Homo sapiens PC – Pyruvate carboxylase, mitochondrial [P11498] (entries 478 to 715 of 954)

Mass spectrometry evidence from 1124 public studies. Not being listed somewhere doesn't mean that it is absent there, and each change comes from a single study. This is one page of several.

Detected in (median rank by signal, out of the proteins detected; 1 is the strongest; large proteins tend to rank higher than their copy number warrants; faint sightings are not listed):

  NB4 cells: rank 2200 of 6000 (1 study)
  HGEK-16 gingival keratinocytes (Homo sapiens with Aggregatibacter actinomycetemcomitans): rank 1600 of 3300 (1 study)
  bone marrow plasma cells: rank 2000 of 4900 (2 studies, 1300 to 2800)
  iPSC-derived myoblasts: rank 2200 of 5700 (1 study)
  gingival fibroblasts (Homo sapiens with Human alphaherpesvirus 1): rank 2100 of 5200 (1 study)
  melanoma: rank 2500 of 7300 (3 studies, 1300 to 3100)
  H1944 cells: rank 1500 of 2700 (1 study)
  HFFF2 cells: rank 2400 of 6700 (1 study)
  HGEK-16 gingival keratinocytes (Homo sapiens with Aggregatibacter aphrophilus with Aggregatibacter actinomycetemcomitans): rank 1700 of 3300 (1 study)
  HaCaT cells: rank 2500 of 7500 (4 studies, 1600 to 3200)
  breast cell lines: rank 1400 of 2300 (1 study)
  OCI-AML3 cells: rank 2100 of 5200 (2 studies, 1700 to 2500)
  UPMD2 cells: rank 1700 of 3200 (1 study)
  alveolar type 2 epithelial cells: rank 1500 of 2600 (1 study)
  T-ALL cells: rank 2600 of 7500 (1 study)
  PEO1 cells: rank 2300 of 6300 (1 study)
  IMR-90 cells: rank 2600 of 7500 (1 study)
  HPAF-II cells: rank 2100 of 4900 (1 study)
  MNT-1 cells: rank 2300 of 5800 (2 studies, 1700 to 2900)
  WM239A cells: rank 2500 of 7200 (1 study)
  HEK293A cells: rank 2000 of 4400 (1 study)
  exocrine pancreas parenchyma: rank 2300 of 5900 (1 study)
  SUP-T1 cells: rank 1700 of 3100 (1 study)
  LP-1 cells: rank 2700 of 8100 (1 study)
  skin fibroblasts: rank 1900 of 4100 (7 studies, 1200 to 5500)
  exocrine pancreas: rank 2300 of 5800 (2 studies, 2000 to 2600)
  vertebra: rank 2300 of 5700 (1 study)
  DKFZ-BT40 cells: rank 2300 of 5600 (1 study)
  DU145 cells: rank 2400 of 6200 (2 studies, 1700 to 3100)
  colorectal cancer organoids: rank 2400 of 6300 (2 studies, 1600 to 3200)
  ERα-CALUX cells: rank 2100 of 4700 (1 study)
  aortic valve: rank 1900 of 3800 (1 study)
  carotid artery: rank 1400 of 2200 (1 study)
  head and neck squamous cell carcinoma tumor: rank 3000 of 9200 (1 study)
  olfactory mucosa: rank 1800 of 3300 (1 study)
  HFF-1 cells: rank 2700 of 7200 (2 studies, 1500 to 3800)
  pancreatic stroma: rank 2300 of 5300 (1 study)
  brainstem organoids: rank 1700 of 3000 (1 study)
  coronary artery smooth muscle cells: rank 1900 of 3800 (1 study)
  H1299 cells: rank 2700 of 7500 (2 studies, 2400 to 3100)
  MKL-1 cells (Homo sapiens with Merkel cell polyomavirus): rank 2000 of 3900 (1 study)
  iPSC-derived cardiomyocytes: rank 2500 of 6400 (4 studies, 430 to 3400)
  PC-3 and PC-3M cells: rank 1600 of 2600 (1 study)
  AML cells: rank 2500 of 6200 (2 studies, 2400 to 2600)
  ovarian tumor: rank 2700 of 7300 (3 studies, 2400 to 3900)
  U937 cells: rank 2400 of 5800 (5 studies, 1800 to 3000)
  BLM cells: rank 2800 of 7700 (1 study)
  bone marrow stromal stem cells: rank 2000 of 3700 (1 study)
  pancreatic β-like cell spheroids: rank 1600 of 2400 (1 study)
  colorectal adenoma: rank 2600 of 6300 (2 studies, 1900 to 3200)
  colon mucosa: rank 2000 of 3700 (4 studies, 1500 to 2200)
  triple-negative breast cancer cells: rank 1600 of 2300 (1 study)
  colon: rank 2200 of 4400 (5 studies, 1700 to 3100)
  HEK293T cells: rank 2400 of 5500 (39 studies, middle half 1600 to 2900)
  HUVEC-CS cells: rank 2500 of 5900 (1 study)
  hESC-derived organoids: rank 2800 of 7200 (1 study)
  KG-1 cells: rank 2600 of 6000 (1 study)
  Capan-2 cells: rank 2300 of 4900 (1 study)
  cardiac fibroblasts: rank 1600 of 2400 (1 study)
  DLD-1 cells: rank 3000 of 7800 (4 studies, 2200 to 4400)
  HCT116 cells: rank 2700 of 6500 (20 studies, middle half 2400 to 3200)
  intracellular in epithelial cells (Pseudomonas aeruginosa with Homo sapiens): rank 2200 of 4200 (1 study)
  iPSC-derived midbrain dopaminergic neurons: rank 2800 of 6800 (2 studies, 1800 to 3800)
  NBL-S cells: rank 2100 of 3900 (1 study)
  ME-1 cells: rank 2600 of 5800 (1 study)
  skeletal muscle myotubes: rank 2000 of 3300 (1 study)
  SKM-1 cells: rank 2700 of 6000 (1 study)
  naive pluripotent stem cells: rank 2300 of 4300 (1 study)
  HFFF-TERT fibroblasts (Homo sapiens with human cytomegalovirus): rank 2600 of 5800 (1 study)
  HFFF-TERT fibroblasts: rank 2900 of 6900 (2 studies, 1900 to 3800)
  HFFF-TERT fibroblasts (Homo sapiens with Vaccinia virus): rank 2900 of 6900 (2 studies, 1900 to 3900)
  dermal microvascular endothelial cells: rank 2800 of 6700 (2 studies, 2500 to 3200)
  HLE-B3 cells: rank 2400 of 4600 (1 study)
  OVSAHO cells: rank 2500 of 5000 (1 study)
  aortic smooth muscle cells: rank 2500 of 5300 (1 study)
  endothelial colony forming cells: rank 3200 of 8300 (1 study)
  OCI-AML5 cells: rank 2700 of 5900 (1 study)
  CHLA-266 cells: rank 1800 of 2700 (1 study)
  iPS cells: rank 3000 of 7100 (2 studies, 2100 to 3900)
  brain microvascular endothelial cells: rank 2500 of 5100 (4 studies, 540 to 2800)
  endometrium: rank 2200 of 4000 (1 study)
  epidermis of skin equivalent: rank 2200 of 3700 (1 study)
  colon goblet cells: rank 3000 of 6800 (1 study)
  AC16 cells: rank 2900 of 6500 (2 studies, 2800 to 2900)
  teratoma: rank 2100 of 3400 (1 study)
  HaCaT cells (Homo sapiens with Human alphaherpesvirus 1): rank 3000 of 6600 (1 study)
  left ventricle: rank 2900 of 6200 (3 studies, 2300 to 4000)
  colorectal tumor: rank 3600 of 10000 (1 study)
  low-grade serous ovarian cancer cells: rank 2100 of 3400 (1 study)
  NCI-H660 cells: rank 3600 of 9500 (1 study)
  carotid atherosclerotic plaque: rank 2500 of 4400 (1 study)
  KGN cells: rank 2400 of 4100 (3 studies, 1400 to 2500)
  IGROV1 cells: rank 2700 of 5200 (1 study)
  bronchoalveolar lavage fluid: rank 2500 of 4600 (1 study)
  myocardium: rank 2900 of 6000 (1 study)
  neural progenitor cells: rank 3200 of 7300 (3 studies, 2000 to 3200)
  HPNE cells: rank 2600 of 4900 (1 study)
  pluripotent stem cells: rank 2800 of 5600 (1 study)
  LOUCY cells: rank 2300 of 3600 (1 study)
  T-REx-293 cells: rank 3200 of 7100 (2 studies, 2800 to 3500)
  U1 cells (Homo sapiens with Human immunodeficiency virus 1): rank 3000 of 6400 (1 study)
  brain organoids (Homo sapiens with Oropouche virus): rank 2700 of 5200 (1 study)
  MEL202 R625G-DEG cells: rank 3400 of 7900 (1 study)
  MM1 cells: rank 2900 of 5900 (1 study)
  JSQ-3 cells: rank 2200 of 3300 (1 study)
  HK-2 cells (Homo sapiens with Severe acute respiratory syndrome coronavirus 2): rank 2500 of 4300 (1 study)
  dermal fibroblasts: rank 2900 of 5800 (6 studies, 1500 to 3800)
  placenta barrier model: rank 3200 of 7000 (1 study)
  mammary xenograft tumor (Homo sapiens with Mus musculus): rank 3500 of 8100 (1 study)
  double-positive cells: rank 3000 of 5800 (1 study)
  PNT1A cells: rank 2800 of 5300 (1 study)
  sperm: rank 2800 of 5000 (3 studies, 1600 to 3400)
  rectal cancer: rank 2500 of 4000 (1 study)
  CD4+ T cells: rank 3500 of 7700 (2 studies, 2100 to 4900)
  Tig120 fibroblasts: rank 2300 of 3500 (1 study)
  HEK293 Flp-In cells: rank 3700 of 8400 (1 study)
  dermal lymphatic endothelial cells: rank 2700 of 4600 (1 study)
  lung microvascular endothelial cells: rank 2700 of 4600 (1 study)
  RPE-1 cells: rank 2700 of 4600 (1 study)
  HL-60 cells: rank 3100 of 5700 (1 study)
  neurons: rank 3100 of 5800 (1 study)
  imBMEP-A cells: rank 2400 of 3500 (1 study)
  PL-21 cells: rank 3100 of 5700 (1 study)
  PANC-1 cells: rank 3500 of 7200 (4 studies, 2400 to 3800)
  cardiac organoids: rank 3000 of 5200 (2 studies, 2700 to 3300)
  HAP1 cells: rank 3500 of 7100 (8 studies, middle half 3100 to 4100)
  hTERT RPE-1 cells: rank 3700 of 7800 (2 studies, 2400 to 5000)
  EOL-1 cells: rank 3200 of 5900 (1 study)
  NIH:OVCAR-3 cells: rank 3000 of 4900 (1 study)
  transplanted colon organoids: rank 2900 of 4700 (1 study)
  pleura: rank 3200 of 5500 (1 study)
  skeletal muscle: rank 3000 of 4900 (2 studies, 2700 to 3300)
  heart left ventricle: rank 3500 of 6800 (2 studies, 3300 to 3800)
  EA.hy926 cells: rank 3900 of 7900 (2 studies, 3800 to 3900)
  lymphoma cell lines: rank 4200 of 9100 (1 study)
  cardiac endothelial cells: rank 4000 of 8400 (1 study)
  umbilical vein endothelial cells: rank 3500 of 6200 (2 studies, 3300 to 3700)
  HMy2.C1R cells: rank 3900 of 7700 (1 study)
  CD8+ CAR-T cells: rank 3600 of 6400 (1 study)
  BJ-5ta cells: rank 3600 of 6400 (1 study)
  testis: rank 3400 of 5700 (1 study)
  low-grade serous ovarian carcinoma cell lines: rank 3400 of 5500 (1 study)
  HUVEC: rank 3900 of 7500 (4 studies, 2800 to 5900)
  telencephalic organoids: rank 3500 of 5900 (1 study)
  RKO cells: rank 3800 of 7000 (3 studies, 3200 to 4800)
  trophectoderm-like cells: rank 4200 of 8600 (1 study)
  ES-2 cells: rank 3200 of 4800 (1 study)
  kidney endothelial cells: rank 4300 of 8500 (1 study)
  lung endothelial cells: rank 4400 of 8500 (1 study)
  liver endothelial cells: rank 4400 of 8400 (1 study)
  LS1034 cells: rank 4300 of 7900 (1 study)
  MV4-11 cells: rank 4100 of 7000 (4 studies, 2800 to 5100)
  peripheral blood AML blasts: rank 3700 of 5500 (1 study)
  SNU-C5 cells (Homo sapiens with Escherichia coli): rank 4700 of 9100 (1 study)
  peripheral blood leukemia cells: rank 3700 of 5500 (1 study)
  KM12C cells: rank 4100 of 6800 (1 study)
  SNU-C5 cells: rank 4400 of 8000 (1 study)
  SIG-M5 cells: rank 3800 of 5800 (1 study)
  colon cancer cells: rank 3900 of 6100 (1 study)
  SEM cells: rank 4700 of 8100 (1 study)
  iPSC-derived midbrain progenitor cells: rank 4300 of 6700 (1 study)
  RCC4 cells: rank 4300 of 6300 (1 study)
  TIG-3 cells: rank 4400 of 6700 (1 study)
  brain endothelial cells: rank 5100 of 8500 (1 study)
  aortic endothelial cells: rank 5100 of 8600 (1 study)
  COR-L24 cells: rank 5100 of 8500 (1 study)
  Flp-In 293 cells: rank 5100 of 7700 (1 study)
  blood outgrowth endothelial cells: rank 5500 of 8300 (1 study)

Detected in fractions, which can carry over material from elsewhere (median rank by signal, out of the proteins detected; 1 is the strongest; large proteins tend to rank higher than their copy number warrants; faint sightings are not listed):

  cerebral cortex, sarkosyl-insoluble fraction: rank 18 of 1800 (1 study)
  liver, RIPA-insoluble fraction: rank 23 of 1600 (1 study)
  HepG2 cells, mitochondria: rank 25 of 1700 (1 study)
  liver, low-speed pellet: rank 46 of 3600 (1 study)
  Huh7 cells, cytoplasm: rank 60 of 5700 (1 study)
  angular gyrus, sarkosyl-insoluble fraction: rank 70 of 7500 (1 study)
  EBV B lymphoblastoid cells, cell surface: rank 49 of 2700 (1 study)
  T128 cells, cell surface: rank 53 of 2800 (1 study)
  SH-SY5Y cells, mitochondria: rank 55 of 3000 (1 study)
  adipocytes, mitochondria: rank 48 of 2000 (1 study)
  retinal pigment epithelium, mitochondria-enriched fraction: rank 75 of 4100 (1 study)
  spinal cord, insoluble fraction: rank 32 of 690 (1 study)
  liver, mitochondria: rank 28 of 480 (1 study)
  brain, sarkosyl-insoluble fraction: rank 65 of 2500 (1 study)
  cerebral cortex, insoluble fraction: rank 46 of 1200 (1 study)
  PANC-1 cells, cell surface: rank 59 of 1400 (1 study)
  MIA PaCa-2 cells, cell surface: rank 58 of 1300 (1 study)
  substantia nigra, synaptosomes: rank 55 of 1100 (1 study)
  spinal cord, synaptoneurosomes: rank 130 of 5500 (1 study)
  kidney tubulointerstitium, extracellular matrix-enriched fraction: rank 76 of 1500 (1 study)
  MDA-MB-231 cells, membranes: rank 140 of 4300 (1 study)
  monocytes, cell surface: rank 53 of 500 (1 study)
  U2OS cells, mitochondria: rank 110 of 2100 (1 study)
  liver, microsomes: rank 160 of 3800 (1 study)
  cerebral cortex, synaptoneurosomes: rank 240 of 5400 (1 study)
  angular gyrus, Sarkosyl-soluble fraction: rank 270 of 4000 (1 study)
  glomerulus, extracellular matrix-enriched fraction: rank 140 of 1100 (1 study)
  K562 cells, mitochondria: rank 270 of 3100 (1 study)
  MCF7 cells, membrane and organelle fraction: rank 220 of 1800 (1 study)
  iPSC-derived cortical neurons, insoluble fraction: rank 300 of 3200 (1 study)
  MRC-5 cells, extracellular vesicles: rank 160 of 830 (1 study)
  PC-3 cells, extracellular vesicles: rank 340 of 3600 (1 study)
  B cells, cell surface (Homo sapiens with Human gammaherpesvirus 4): rank 120 of 410 (1 study)
  omentum, extracellular matrix: rank 180 of 730 (1 study)
  monocyte-derived macrophages, cell surface: rank 200 of 890 (1 study)
  virions (Zaire ebolavirus with Homo sapiens): rank 390 of 3300 (1 study)
  substantia nigra pars compacta, neuromelanin granules: rank 230 of 1200 (1 study)
  T47D cells, mitochondria: rank 330 of 2100 (1 study)
  MDA-MB-231 cells, mitochondria: rank 370 of 2100 (1 study)
  breast adipose tissue, extracellular vesicles: rank 410 of 2300 (1 study)
  middle frontal gyrus, membranes: rank 360 of 1700 (1 study)
  liver, RIPA-soluble fraction: rank 420 of 2200 (1 study)
  SiHa cells, cytoplasm: rank 420 of 2200 (1 study)
  MOLM-13 cells, mitochondria: rank 420 of 2100 (1 study)
  kidney organoids, cellular fraction: rank 620 of 4100 (1 study)
  brain white matter, myelin: rank 680 of 4600 (1 study)
  U2OS cells, mitochondrial membranes: rank 610 of 3600 (1 study)
  K562 cells, mitochondria soluble fraction: rank 500 of 2200 (1 study)
  kidney tubulointerstitium, cellular fraction: rank 500 of 2000 (1 study)
  LNCaP cells, extracellular vesicles: rank 720 of 3800 (1 study)
  HEK293 cells, mitochondria: rank 620 of 2900 (7 studies, 240 to 1900)
  glomerulus, cellular fraction: rank 560 of 2300 (1 study)
  HEK293T cells, mitochondria: rank 630 of 2700 (2 studies, 450 to 800)
  MCF-12F cells, mitochondria: rank 600 of 2100 (1 study)
  metastatic melanoma tissue, extracellular vesicles: rank 1000 of 6000 (1 study)
  kidney organoids, extracellular matrix: rank 790 of 3500 (1 study)
  HEK293F cells, sucrose cushion pellet: rank 600 of 2000 (1 study)
  engineered vascular tissue, ECM-enriched extract (guanidine): rank 1200 of 7800 (1 study)
  virions (Human betaherpesvirus 5 with Homo sapiens): rank 760 of 2800 (1 study)
  N/TERT keratinocytes, cell surface: rank 820 of 2800 (1 study)
  fibroblasts, organelles: rank 1300 of 6700 (1 study)
  glioblastoma cells, mitochondria-associated membranes: rank 1400 of 7500 (1 study)
  Huh7 cells, nucleus: rank 1100 of 4200 (1 study)
  HCT116 cells, nucleus: rank 1100 of 4700 (1 study)
  K562 cells, NP-40-soluble fraction: rank 1300 of 5400 (1 study)
  fibroblasts, organelles (Homo sapiens with Murine respirovirus): rank 1400 of 6700 (1 study)
  HBEC34-KT cells, culture medium: rank 1300 of 5000 (1 study)
  PC-3 cells, membranes: rank 1300 of 4600 (1 study)
  IMR-90 cells, insoluble fraction: rank 1600 of 7300 (1 study)
  engineered vascular tissue, soluble extract: rank 1800 of 8100 (1 study)